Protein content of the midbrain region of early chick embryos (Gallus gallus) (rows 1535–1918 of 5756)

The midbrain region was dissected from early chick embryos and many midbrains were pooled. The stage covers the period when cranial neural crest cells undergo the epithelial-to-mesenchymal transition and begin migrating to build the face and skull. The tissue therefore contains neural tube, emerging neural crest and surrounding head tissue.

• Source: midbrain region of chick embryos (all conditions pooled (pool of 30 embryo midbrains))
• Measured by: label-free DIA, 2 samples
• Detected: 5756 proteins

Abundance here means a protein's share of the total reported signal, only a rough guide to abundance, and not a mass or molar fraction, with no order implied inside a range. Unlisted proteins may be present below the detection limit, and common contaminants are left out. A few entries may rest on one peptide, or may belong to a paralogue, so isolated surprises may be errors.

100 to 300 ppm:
• A0A1D5NV31 – RRM domain-containing protein
• DBT – Dihydrolipoamide acetyltransferase component of pyruvate dehydrogenase complex [A0A1D5PWD8]
• NECAP1 – DUF1681 domain-containing protein [A0A1D5P835]
• NFU1 – NFU1 iron-sulfur cluster scaffold homolog, mitochondrial [Q5ZHL5]
• POR – NADPH--cytochrome P450 reductase [F1P2T2]
• UBA3 – NEDD8-activating enzyme E1 catalytic subunit [E1BT61]
• WDR12 – Ribosome biogenesis protein WDR12 [F1P2Y8]

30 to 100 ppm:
• A0A1D5P033 – BTB domain-containing protein
• A0A1D5P471 – Polyhomeotic homolog 2
• A0A1D5PN47 – Histone deacetylase 10
• A0A1D5PR96 – RAP2B, member of RAS oncogene family
• A0A3Q2TST3 – Valyl-tRNA synthetase
• A0A3Q2TUG2 – Ecm29 proteasome adaptor and scaffold
• A0A3Q2TX22 – Ig-like domain-containing protein
• A0A3Q2U1X8 – Signal peptidase complex subunit 2
• A0A3Q2U2C6 – CLPTM1 regulator of GABA type A receptor forward trafficking
• A0A3Q2U2D3 – RIX1 domain-containing protein
• A0A3Q2U669 – Uncharacterized protein
• A0A3Q2U7L8 – Ig-like domain-containing protein
• A0A3Q2U989 – Uncharacterized protein
• A0A3Q2U9R9 – Biotin carboxylation domain-containing protein
• A0A3Q2UHD3 – Mitochondrial ribosomal protein L4
• A0A3Q2UHW3 – Guanine nucleotide-binding protein subunit gamma
• A0A3Q3AC89 – N6-L-threonylcarbamoyladenine synthase
• A0A3Q3APC4 – E3_UbLigase_R4 domain-containing protein
• ABAT – (S)-3-amino-2-methylpropionate transaminase [E1C8M8]
• ACSL6 – Arachidonate--CoA ligase [F1P2G8]
• ADAM10 – Disintegrin and metalloproteinase domain-containing protein 10 [Q5F3N4]
• ADD3 – Aldolase_II domain-containing protein [F1NEA1]
• ADRM1 – Proteasomal ubiquitin receptor ADRM1 [Q98SH3]
• AFG3L2 – AAA domain-containing protein [E1BZ74]
• AGO2 – Protein argonaute-2 [A0A1D5NTU6]
• AHCYL1 – AdoHcyase_NAD domain-containing protein [A0A1D5PYI1]
• AKR7A2 – Aldo_ket_red domain-containing protein [F1P331]
• ALAD – Delta-aminolevulinic acid dehydratase [F1NN49]
• ALDH5A1 – Succinate-semialdehyde dehydrogenase [A0A1D5PFY7]
• ANKHD1 – KH domain-containing protein [E1BXT7]
• AP3D1 – AP-3 complex subunit delta [A0A1D5PWB9]
• ARFGAP2 – Arf-GAP domain-containing protein [A0A1D5PQF9]
• ARHGAP5 – Uncharacterized protein [F1NG56]
• ARL1 – Uncharacterized protein [A0A1L1RMP9]
• ARL3 – Uncharacterized protein [F1N9A3]
• ARL6IP5 – PRA1 family protein 3 [Q5F433]
• ARL8A – ADP-ribosylation factor-like protein 8A [Q5ZKQ8]
• ARMC8 – Armadillo repeat-containing protein 8 [A0A1D5PP06]
• ARPC1A – Actin-related protein 2/3 complex subunit [Q5ZJI7]
• ATP1B3 – Sodium/potassium-transporting ATPase subunit beta-3 [P33879]
• ATP2B4 – Calcium-transporting ATPase [A0A1D5PJX0]
• ATP5L – ATP synthase subunit [F1NIL3]
• BCL2L13 – Uncharacterized protein [E1BXS1]
• BCLAF1 – Uncharacterized protein [A0A1D5PC74]
• BMS1 – Bms1-type G domain-containing protein [F1NH69]
• BPNT1 – Uncharacterized protein [F1P2D2]
• BTAF1 – Uncharacterized protein [A0A1D5P1T4]
• C17H9orf78 – Chromosome 9 open reading frame 78 [F1P4D4]
• C19orf70 – MICOS complex subunit MIC13 [A0A3Q2U8C2]
• C3 – Uncharacterized protein [A0A1D5P9F9]
• C33H12orf10 – Uncharacterized protein [A0A1D5P0D2]
• C8H1orf52 – Uncharacterized protein [A0A1L1RX99]
• CA9 – Carbonic anhydrase [F1NIF0]
• CAPN1 – Calcium-activated neutral proteinase 1 [A0A1D5PEK3]
• CARHSP1 – CSD domain-containing protein [A0A3Q2TWK2]
• CASP3 – Caspase-3 [O93417]
• CBX5 – Uncharacterized protein [A0A1D5NZ92]
• CCDC47 – Coiled-coil domain-containing protein 47 [F1NL71]
• CCDC93 – Coiled-coil domain-containing protein 93 [Q5ZKI4]
• CDCA3 – Uncharacterized protein [E1C8X5]
• CDH2 – Cadherin-2 [P10288]
• CDK5 – Protein kinase domain-containing protein [A0A3Q2UBD9]
• CEBPZ – CBF domain-containing protein [A0A1D5PEJ1]
• CFAP20 – Cilia- and flagella-associated protein 20 [Q5ZHP3]
• CHCHD2P9 – CHCH domain-containing protein [A0A1L1RVP3]
• CHCHD6 – Uncharacterized protein [A0A1L1RWG7]
• CHD7 – Chromodomain-helicase-DNA-binding protein 7 [Q06A37]
• CHM – Uncharacterized protein [A0A1D5P9D9]
• CHORDC1 – Cysteine and histidine-rich domain-containing protein 1 [Q5ZML4]
• CHORDC1 – Cysteine and histidine-rich domain-containing protein 1 [A0A1D5PSQ9]
• CLASP2 – Uncharacterized protein [A0A1D5P1B0]
• CLCC1 – Chloride channel CLIC-like protein 1 [F1P073]
• CNOT2 – NOT2_3_5 domain-containing protein [Q5ZKI3]
• COPS3 – COP9 signalosome complex subunit 3 [Q5ZJF1]
• COQ3 – Ubiquinone biosynthesis O-methyltransferase, mitochondrial [F1NRT4]
• COQ8A – Atypical kinase COQ8A, mitochondrial [F1NGM2]
• CPS1 – Uncharacterized protein [F1N9N8]
• CPSF2 – Cleavage and polyadenylation specificity factor subunit 2 [F1NMN0]
• CSNK1A1 – Casein kinase I isoform alpha [P67962]
• CSNK1G1 – Casein kinase I isoform gamma-1 [Q5ZJS0]
• CSNK2B – Casein kinase II subunit beta [P67869]
• CTBP1 – Uncharacterized protein [A0A1D5P770]
• CTPS2 – CTP synthase 2 [Q5F3Z1]
• CUL3 – CULLIN_2 domain-containing protein [E1BYQ3]
• CWC27 – PPIase cyclophilin-type domain-containing protein [A0A1L1RWB5]
• CYP20A1 – Uncharacterized protein [A0A1D5PTH2]
• CYP26C1 – Uncharacterized protein [A0A1D5PYB5]
• CYP51 – Uncharacterized protein [Q0KKP5]
• DCPS [A0A1D5PHH8]
• DCTN1 – Dynactin subunit 1 [P35458]
• DCTN3 – Uncharacterized protein [Q5ZK19]
• DCTN4 – Uncharacterized protein [A0A1D5PBA6]
• DDRGK1 – DDRGK domain-containing protein 1 [E1BUR3]
• DECR2 – 2,4-dienoyl-CoA reductase 2 [F1NG68]
• DENR – Density-regulated protein [Q5ZJ39]
• DHRS7 – Uncharacterized protein [A0A3Q2U7V0]
• DHX29 – ATP-dependent RNA helicase DHX29 [E1C388]
• DICER1 – Endoribonuclease Dicer [Q25BN1]
• DNAJC13 – J domain-containing protein [A0A1D5NZ71]
• DNMT1 – DNA (cytosine-5)-methyltransferase 1 [Q92072]
• DYNLL2 – Dynein light chain [A0A3Q3AQZ3]
• E1C5R1 – Uncharacterized protein
• ECH1 – Uncharacterized protein [A0A1D5PDA1]
• EFL1 – Tr-type G domain-containing protein [F1NZK8]
• EHMT1 – Uncharacterized protein [A0A1D5P0G7]
• EIF2B2 – Uncharacterized protein [F1NAP1]
• EIF2B3 – NTP_transferase domain-containing protein [F1NBJ8]
• EIF4B – RRM domain-containing protein [A0A1L1RTK9]
• EIF4EBP1 – Uncharacterized protein [E1C115]
• EIF4G3 – Uncharacterized protein [A0A1D5NZC1]
• ELP2 – Elongator complex protein 2 [A0A1D5NVT8]
• EMC2 – ER membrane protein complex subunit 2 [A0A3Q2UDL9]
• ENOPH1 – Enolase-phosphatase E1 [A0A1L1RQM2]
• ENY2 – Transcription and mRNA export factor ENY2 [A0A1D5PYW8]
• EP300 – Histone acetyltransferase [E1BSS0]
• EPS15 – Uncharacterized protein [F1NLF0]
• ESYT1 – Uncharacterized protein [A0A3Q2U4H1]
• EXOSC7 – Uncharacterized protein [A0A1D5P0B9]
• FAM96B – FeS_assembly_P domain-containing protein [E1BWV0]
• FGFR1OP – LisH domain-containing protein [F1P288]
• FYB – FYN-binding protein 1 [E1C908]
• FZD7 – Frizzled-7 [O57329]
• GALNS – Chondroitinsulfatase [A0A1D5PM49]
• GALNT1 – Polypeptide N-acetylgalactosaminyltransferase [Q5ZJL1]
• GCDH – Uncharacterized protein [A0A1D5NYK3]
• GIT1 – Arf-GAP domain-containing protein [A0A1D5PI31]
• GLB1 – Beta-galactosidase [A0A1D5PXL0]
• GLDC – Glycine dehydrogenase (decarboxylating), mitochondrial [P15505]
• GNB4 – Uncharacterized protein [E1BW98]
• GNL2 – Nucleolar GTP-binding protein 2 [E1BVP8]
• GOLPH3 – Uncharacterized protein [R4GJZ6]
• GPC4 – Uncharacterized protein [A0A1D5PKI8]
• GPHN – Gephyrin [Q9PW38]
• GSS – Glutathione synthetase [F1NLE4]
• HCCS – Holocytochrome c-type synthase [Q5F339]
• HDGFRP2 – PWWP domain-containing protein [A0A3Q2UF08]
• HMOX2 – Heme oxygenase [E1C7J0]
• HNRNPD – Uncharacterized protein [Q5ZIH1]
• HP1BP3 – Heterochromatin protein 1-binding protein 3 [Q5ZM33]
• HSBP1 – Uncharacterized protein [A0A1D5PAM4]
• HTRA2 – PDZ domain-containing protein [A0A1D5PHK9]
• IDI2 – Isopentenyl-diphosphate Delta-isomerase [F1NZX3]
• ILK – Scaffold protein ILK [Q9DF58]
• ILVBL – 2-hydroxyacyl-CoA lyase 2 [A0A3Q3AXS8]
• INTS13 – Uncharacterized protein [F1P1V8]
• INTS8 – Uncharacterized protein [A0A1D5P482]
• IST1 – IST1 homolog [A0A1L1RLR2]
• ITGA4 – Integrin_alpha2 domain-containing protein [A0A1D5PKL9]
• IVNS1ABP – BTB domain-containing protein [A0A1D5NXS8]
• KIF11 – Kinesin motor domain-containing protein [A0A1D5NUY2]
• KIF2A – Kinesin-like protein KIF2A [Q5ZKV8]
• LAMB1 – Laminin subunit beta-1 [Q01635]
• LIMA1 – LIM zinc-binding domain-containing protein [A0A3Q3B025]
• LIN7C – Protein lin-7 homolog C [Q5F425]
• LOC101748987 – F-BAR domain-containing protein [A0A3Q2TT88]
• LOC101749352 – Maestro heat like repeat family member 1 [A0A1D5PUD1]
• LOC101750560 – Non-specific serine/threonine protein kinase [A0A3Q3A823]
• LOC107057170 – Nitric oxide synthase [A0A3Q2UF97]
• LOC407092 – UBA domain-containing protein [E1C5S0]
• LPP – Lipoma-preferred partner homolog [Q5F464]
• LRBA – Uncharacterized protein [A0A1D5PIU8]
• LRP2 – Uncharacterized protein [F1NJS9]
• LRPAP1 – Uncharacterized protein [F1NDD6]
• LRRC59 – Leucine-rich repeat-containing protein 59 [Q5F334]
• LTV1 – Protein LTV1 homolog [A0A3Q2TZ45]
• LYAR – LIM zinc-binding domain-containing protein [E1C1Q0]
• MAN2A1 – Alpha-mannosidase [A0A3Q2UIM7]
• MAP2K2 – Dual specificity mitogen-activated protein kinase kinase 2 [Q90891]
• MDK – Uncharacterized protein [A0A1L1RPU5]
• MED24 – Mediator of RNA polymerase II transcription subunit 24 [Q5F3M0]
• mesd – LRP chaperone MESD [Q5ZKK4]
• MEX3A – RING-type domain-containing protein [A0A1D5NWX8]
• MLEC – Malectin domain-containing protein [A0A3Q2UJM6]
• MPI – Mannose-6-phosphate isomerase [A0A1D5Q008]
• MRE11 – Double-strand break repair protein MRE11 [Q9IAM7]
• MRI1 – Methylthioribose-1-phosphate isomerase [A0A1D5PN97]
• MRPL1 – Uncharacterized protein [A0A1L1RPU0]
• MRPL10 – Uncharacterized protein [H9L0I5]
• MRPL18 – Uncharacterized protein [A0A1L1RW32]
• MRPL24 – KOW domain-containing protein [A0A1D5P3Y4]
• MRPL34 – 39S ribosomal protein L34, mitochondrial [A0A1D5PAI1]
• MRPL41 – Uncharacterized protein [A0A3Q2UGE4]
• MRPL44 – Uncharacterized protein [E1C5L8]
• MRPL47 – Uncharacterized protein [A0A1L1RWY1]
• MRPL58 – RF_PROK_I domain-containing protein [F1NND9]
• MRPS22 – Uncharacterized protein [F1NXX2]
• MRPS23 – MRP-S23 domain-containing protein [E1C2E9]
• MRPS25 – L51_S25_CI-B8 domain-containing protein [E1BSI6]
• MRPS26 – Chicken-II-type gonadotropin-releasing hormone and full mitochondrial ribosomal protein S26 polycistronic type [Q2ACD6]
• MRPS34 – Uncharacterized protein [E1BS82]
• MTHFD2 – Bifunctional methylenetetrahydrofolate dehydrogenase/cyclohydrolase, mitochondrial [Q5ZKA5]
• MTOR – Serine/threonine-protein kinase TOR [F1NUX4]
• MUC5B – Mucin-5B [Q98UI9]
• MYCBP2 – RCR-type E3 ubiquitin transferase [A0A1D5P7R9]
• MYO18A – Uncharacterized protein [A0A1D5P3A7]
• NAA25 – Uncharacterized protein [A0A1D5P768]
• NAGA – Alpha-N-acetylgalactosaminidase [Q90744]
• NANS – AFP-like domain-containing protein [Q5ZMH8]
• NAPG – Uncharacterized protein [E1BWS2]
• NCBP2 – Nuclear cap-binding protein subunit 2 [A0A1D5NX82]
• NCOR2 – Uncharacterized protein [A0A3Q2UH07]
• NDC1 – Nucleoporin NDC1 [A0A1D5PAN9]
• NDUFA1 – Complex I-MWFE [E1BQ44]
• NDUFA13 – NADH dehydrogenase [ubiquinone] 1 alpha subcomplex subunit 13 [A0A1D5P179]
• NDUFB3 – Complex I-B12 [E1C4U7]
• NDUFS3 – Complex I-30kD [F1ND23]
• NDUFS5 – Complex I-15 kDa [E1C5D2]
• NEDD4 – E3 ubiquitin-protein ligase [A0A1D5NVX3]
• NEK9 – Protein kinase domain-containing protein [F1NAG9]
• NELFB – Uncharacterized protein [Q5ZLK9]
• NOB1 – RNA-binding protein NOB1 [F1NRU5]
• NOL11 – Nucleolar protein 11 [F1NT81]
• NOL8 – RRM domain-containing protein [E1BT63]
• NOP14 – Uncharacterized protein [E1C936]
• NPEPL1 – CYTOSOL_AP domain-containing protein [F1NSZ4]
• NPM2 – Nucleoplasmin domain-containing protein [A0A3Q2U959]
• NSA2 – Ribosome biogenesis protein NSA2 homolog [Q5ZMH9]
• NUDT9 – Nudix hydrolase domain-containing protein [F1NSM1]
• NUP107 – Nuclear pore complex protein [A0A3Q2UD87]
• NUP214 – Uncharacterized protein [A0A1D5PJM6]
• NUP98 – Nuclear pore complex protein Nup98-Nup96 [A0A1D5PBD8]
• NWD1 – Uncharacterized protein [F1NUK8]
• NXF1 – Uncharacterized protein [A0A1D5P7W0]
• OARD1 – Macro domain-containing protein [Q5ZHP2]
• OAT – Ornithine--oxo-acid aminotransferase [Q5ZJ29]
• OCIAD2 – OCIA domain-containing protein [A0A1D5P822]
• P21869 – Casein kinase II subunit alpha'
• P23668 – 16 kDa beta-galactoside-binding lectin
• PACS1 – Uncharacterized protein [A0A3Q3AUB4]
• PACSIN1 – Protein kinase C and casein kinase substrate in neurons protein 1 [E1C4P4]
• PAFAH1B1 – Lissencephaly-1 homolog [Q9PTR5]
• PALD1 – Paladin [Q8JHZ8]
• PBEF1 – Nicotinamide phosphoribosyltransferase [Q58I02]
• PCBD1 – Pterin-4-alpha-carbinolamine dehydratase [O73930]
• PCCB – Uncharacterized protein [A0A1D5P592]
• PCK2 – Phosphoenolpyruvate carboxykinase (GTP) [A0A3Q2U9K8]
• PDCD11 – Uncharacterized protein [A0A1D5PNA1]
• PDCD6 – Uncharacterized protein [F1NHD8]
• PDHX – Dihydrolipoamide acetyltransferase component of pyruvate dehydrogenase complex [A0A1D5PUL8]
• PEPD – AMP_N domain-containing protein [A0A1D5PX97]
• PFKL – ATP-dependent 6-phosphofructokinase [F1NKB6]
• PGM3 – Phosphoacetylglucosamine mutase [E1BQU2]
• PHF3 – Uncharacterized protein [A0A1D5NXL6]
• PHF6 – Uncharacterized protein [E1C281]
• PHPT1 – 14 kDa phosphohistidine phosphatase [A0A1D5PWG8]
• PLK1 – Serine/threonine-protein kinase PLK [F1NCX7]
• PMM2 – Phosphomannomutase [E1C4B8]
• PMPCA – Alpha-MPP [Q5ZJ49]
• PNN – Pinin [E1C2F2]
• PNO1 – RNA-binding protein PNO1 [Q5F414]
• POLR2B – DNA-directed RNA polymerase subunit beta [F1NCB0]
• POU5F3 – POU domain, class 5, transcription factor 3 [A7Y7W2]
• PPA2 – Inorganic diphosphatase [A0A1D5PM39]
• PPIE – Peptidyl-prolyl cis-trans isomerase E [A0A1D5PDE7]
• PPM1B – PPM-type phosphatase domain-containing protein [A0A1D5PF07]
• PPME1 – Protein phosphatase methylesterase 1 [F1P526]
• PPP2R5E – Serine/threonine protein phosphatase 2A regulatory subunit [F1NLM6]
• PPP4R1 – WRNPLPNID domain-containing protein [A0A1D5NXE5]
• PRPF4B – PRP4 pre-mRNA-processing factor 4 homolog [F1P4D7]
• PRXL2A – Peroxiredoxin-like 2A [Q5ZI34]
• PSAP – Prosaposin [O13035]
• PSMB1 – Proteasome subunit beta [Q6JLB2]
• PSMG4 – Uncharacterized protein [A0A1D5PGV4]
• PTGR2 – 15-oxoprostaglandin 13-reductase [Q5F370]
• PTK2 – Focal adhesion kinase 1 [Q00944]
• PTPN1 – Tyrosine-protein phosphatase non-receptor type 1 [O13016]
• PTPN12 – Uncharacterized protein [A0A3Q3AP00]
• PUM1 – Pumilio homolog 1 [Q2VB19]
• PUS1 – PseudoU_synth_1 domain-containing protein [F1NZ90]
• PXDN – Peroxidase [A0A1D5NZQ7]
• PYGB – Alpha-1,4 glucan phosphorylase [E1BSN7]
• PYM1 – Mago-bind domain-containing protein [A0A1L1RY74]
• QRICH1 – DUF3504 domain-containing protein [E1BTP9]
• RAB11B – Uncharacterized protein [Q5F3R8]
• RAB5C – Ras-related protein Rab-5C [Q98932]
• RAB8B – Uncharacterized protein [E1C080]
• RABEP1 – Uncharacterized protein [A0A1L1RJY0]
• RAD50 – Zinc-hook domain-containing protein [F1NEG1]
• RANGAP1 – RanGAP1_C domain-containing protein [F1NIE8]
• RASAL3 – Uncharacterized protein [A0A1D5PRI0]
• RBBP5 – Uncharacterized protein [Q5ZLX3]
• RBM12B – Uncharacterized protein [Q5ZHZ9]
• RBM22 – Pre-mRNA-splicing factor RBM22 [Q5ZM16]
• RBM26 – Uncharacterized protein [A0A1D5NWP6]
• RBM27 – Uncharacterized protein [F1NM59]
• RBM8A – RNA-binding protein 8A [A0A1D5PNR0]
• RCL1 – Uncharacterized protein [E1C1K6]
• RELA – Transcription factor p65 [P98152]
• RFC2 – Replication factor C subunit 2 [P53033]
• RIOK2 – Non-specific serine/threonine protein kinase [F1NNG4]
• ROCK2 – Rho-associated protein kinase 2 [F1NK88]
• ROR2 – Receptor tyrosine kinase-like orphan receptor 2 [A0SVH2]
• RRAGA – Ras-related GTP-binding protein [A0A1D5PFS2]
• RTCA – RNA 3'-terminal phosphate cyclase [E1C1Y0]
• RTN3 – Reticulon [A0A3Q2TYZ8]
• S100A11 – Protein S100-A11 [P24479]
• SAFB – Uncharacterized protein [H9L022]
• SAP18 – 18 kDa Sin3-associated polypeptide [F6R7D0]
• SCAMP1 – Secretory carrier-associated membrane protein [A0A1L1RTL0]
• SCAMP2 – Secretory carrier-associated membrane protein [F1NV32]
• SCO1 – Uncharacterized protein [A0A1D5PWK8]
• SCYL2 – Protein kinase domain-containing protein [F1NWS5]
• SDCBP – Uncharacterized protein [Q5ZHM8]
• SDHB – Succinate dehydrogenase [ubiquinone] iron-sulfur subunit, mitochondrial [Q9YHT2]
• SDHC – Succinate dehydrogenase cytochrome b560 subunit, mitochondrial [A0A3Q2U2Y6]
• SEC22B – Vesicle-trafficking protein SEC22b [Q5ZJW4]
• SEH1L – Uncharacterized protein [A0A1D5NZU0]
• SELENOF – Sep15_SelM domain-containing protein [A0A1D5PFR6]
• SF3B6 – RRM domain-containing protein [E1BW94]
• SIN3A – HDAC_interact domain-containing protein [E1BX21]
• SLC25A4 – ADP/ATP translocase [Q5ZMJ6]
• SLC7A5 – Large neutral amino acids transporter small subunit 1 [A0A142EGP7]
• SMC1A – Uncharacterized protein [A0A3Q2U278]
• SMPD4 – Uncharacterized protein [E1BQB7]
• SMS – PABS domain-containing protein [F1NBG8]
• SMYD3 – Uncharacterized protein [A0A1D5PZ08]
• SRP14 – Signal recognition particle 14 kDa protein [Q5ZIE3]
• SRPRB – Signal recognition particle receptor subunit beta [Q5ZJA5]
• SSR3 – Signal sequence receptor subunit gamma [R4GJK4]
• SSRP1 – FACT complex subunit SSRP1 [Q04678]
• STX12 – t-SNARE coiled-coil homology domain-containing protein [E1C319]
• SUCLA2 – Succinate--CoA ligase [Q5F3B9]
• SURF6 – SURF6 domain-containing protein [A0A1D5PPM7]
• TBL1X – LisH domain-containing protein [A0A1D5PI14]
• TBRG4 – RAP domain-containing protein [A0A1D5PL06]
• TCEB1 – Elongin-C [Q5ZJT7]
• TCN2 – DUF4430 domain-containing protein [A0A3Q2U8Y5]
• TDP1 – Uncharacterized protein [A0A3Q2TZJ5]
• THUMPD3 – THUMP domain-containing protein [A0A1L1RRY6]
• TIGAR [R4GIZ6]
• TIMM13 – Mitochondrial import inner membrane translocase subunit [R4GGQ4]
• TIMM9 – Mitochondrial import inner membrane translocase subunit Tim9 [Q5ZIR8]
• TLE3 – TLE_N domain-containing protein [F1NDB6]
• TM9SF4 – Transmembrane 9 superfamily member [F1NVX7]
• TMEM11 – Transmembrane protein 11, mitochondrial [Q5ZLD4]
• TOMM34 – Uncharacterized protein [F1P4X4]
• TOP2A – DNA topoisomerase 2 [A0A1D5P1T6]
• TP53BP1 – Uncharacterized protein [A0A1D5P3K1]
• TP53BP2 – Uncharacterized protein [A0A1D5NY23]
• TPD52L2 – Uncharacterized protein [Q5ZI93]
• TRABD – Uncharacterized protein [F1NIW6]
• TRAPPC3 – Trafficking protein particle complex subunit 3 [Q5ZI57]
• TRIM33 – Tripartite motif containing 33 [F1P5H8]
• TRNT1 – Uncharacterized protein [A0A1D5P668]
• TTC1 – Uncharacterized protein [E1BWM0]
• TTC37 – SKI3 subunit of superkiller complex [E1C576]
• TUBG1 – Tubulin gamma chain [A0A1D5NU82]
• TXN2 – Thioredoxin domain-containing protein [A0A1D5PWT4]
• TXNDC9 – Thioredoxin domain-containing protein 9 [A0A1D5PB91]
• UBA5 – Ubiquitin-like modifier-activating enzyme 5 [Q6IVA4]
• UBE2K – E2 ubiquitin-conjugating enzyme [A0A1L1RJI2]
• UBE2O – UBC core domain-containing protein [F1P5I5]
• UBE4B – U-box domain-containing protein [A0A1D5P1D5]
• UBFD1 – Ubiquitin-like domain-containing protein [F1NCX2]
• UBTF – Uncharacterized protein [A0A3Q2U943]
• UFM1 – Ubiquitin-fold modifier 1 [Q5ZMK7]
• UGGT1 – Uncharacterized protein [A0A1D5PIH4]
• UNC45A – UNC45-central domain-containing protein [A0A1D5P9T4]
• USMG5 – Uncharacterized protein [A0A1D5NVY0]
• USP24 – Ubiquitinyl hydrolase 1 [E1BZL0]
• VAV2 – Uncharacterized protein [A0A1D5NVQ5]
• VKORC1L1 – Vitamin-K-epoxide reductase (warfarin-sensitive) [F1P573]
• VPS45 – Uncharacterized protein [A0A1D5PMH0]
• VPS4A – Vesicle-fusing ATPase [A0A1D5NYD8]
• VRK1 – Protein kinase domain-containing protein [A0A1D5PSB8]
• VTA1 – Uncharacterized protein [A0A1L1RRM0]
• WARS – Tryptophan--tRNA ligase, cytoplasmic [E1C2Z5]
• WBP11 – Uncharacterized protein [E1BSG7]
• WDR43 – Utp12 domain-containing protein [A0A1D5P6N1]
• WDR75 – Uncharacterized protein [A0A1D5P786]
• YAP1 – Transcriptional coactivator YAP1 [P46936]
• YJU2 – Splicing factor YJU2 [A0A1D5NVE0]
• YKT6 – Uncharacterized protein [A0A1D5PH43]
• YME1L1 – AAA domain-containing protein [Q5ZIG8]
• YTHDF2 – YTH domain-containing protein [A0A1D5P778]
• ZADH2 – PKS_ER domain-containing protein [F1NSU6]
• ZMYM2 – Uncharacterized protein [A0A3Q2U1L1]